# ndh (NADH dehydrogenase) in Pseudomonas aeruginosa

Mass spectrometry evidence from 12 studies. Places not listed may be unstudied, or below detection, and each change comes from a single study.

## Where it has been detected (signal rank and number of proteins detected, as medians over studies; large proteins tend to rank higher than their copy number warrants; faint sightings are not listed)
• cultured cells (Pseudomonas aeruginosa with Pseudomonas phage WCHPA-P1) [no. 870 of 3400 (1 study)]
• cultured cells [no. 1200 of 3100 (10 studies, middle half 1000 to 1500)]
• cultured cells (Pseudomonas aeruginosa with Pseudomonas phage phiKZ) [no. 1500 of 3000 (2 studies, 1300 to 1800)]

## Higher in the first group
• carbenicillin (4 h) vs untreated 4 h control — Pseudomonas aeruginosa clinical isolate LESB58 grown in cation-adjusted Mueller-Hinton broth — 2.1-fold (n=4)

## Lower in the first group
• nutrient-replete growth vs 48 h nitrogen starvation — Pseudomonas aeruginosa UCBPP-PA14 cells in MOPS minimal medium — 1.7-fold (n=4)